Mus musculus Sppl3, Signal peptide peptidase-like 3

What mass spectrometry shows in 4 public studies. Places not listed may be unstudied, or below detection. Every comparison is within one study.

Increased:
* CD3/CD28 activation for 48 h vs non-stimulated, empty vector, in primary CD4+ T cells from mice transduced with an empty vector: 1.7× (n=4)
* wild-type C. rodentium-attached cells (6 dpi) vs uninfected, in EpCAM+ colonic epithelial cells sorted from distal colon of C57BL/6 mice: 1.3× (n=3)
* CRM12 C. rodentium-attached cells (6 dpi) vs uninfected, in EpCAM+ colonic epithelial cells sorted from distal colon of C57BL/6 mice: 1.5× (n=3)
* early pachytene vs zygotene spermatocytes, in sorted male germ cells from mouse testis: 3.7× (n=3)

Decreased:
* LPS (24 h) vs untreated, in wild type cells, in immortalized adult-derived mouse microglial (IMG) cells: 1.9× (n=3)
* round spermatids vs late diplotene spermatocytes, in sorted male germ cells from mouse testis: 1.6× (n=3)